**TMSB15A Thymosin beta-15A, Homo sapiens [P0CG34]**

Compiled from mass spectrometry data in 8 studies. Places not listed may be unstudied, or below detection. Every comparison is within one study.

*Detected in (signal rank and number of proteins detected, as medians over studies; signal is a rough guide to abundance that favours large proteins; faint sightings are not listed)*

• double-positive cells: rank 63 of 5800 (1 study)
• neurons: rank 66 of 5800 (1 study)
• NLF cells: rank 72 of 3600 (1 study)
• telencephalic organoids: rank 190 of 5900 (1 study)
• NBL-S cells: rank 160 of 3900 (1 study)
• kidney organoids: rank 290 of 3500 (1 study)
• colon cancer cells: rank 2800 of 6100 (1 study)

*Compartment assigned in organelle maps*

• cytosol: iNeurons

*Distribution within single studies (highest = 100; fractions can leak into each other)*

• NLF cells 100, SH-SY5Y cells 62, NBL-S cells 50

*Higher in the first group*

• human A673 Ewing sarcoma cells | 3D culture vs 2D adherent culture, control shGFP cells | 1.7x (n=3)
• human iPSC-derived NGN2-induced glutamatergic neurons | differentiation time point 10 vs time point 1 | 5.7x (n=2)
• day-12 induced neurons derived from human H9 embryonic stem cells | ATG12 knockout vs wild type | 2.2x (n=4)
• human iPSC-derived patterned motor neurons | differentiation time point 10 vs time point 1 | 4.8x (n=2)

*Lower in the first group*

• intact dorsal forebrain-enriched telencephalic organoids grown from human H9 embryonic stem cells | day 90 vs day 60 | 1.4x (n=3)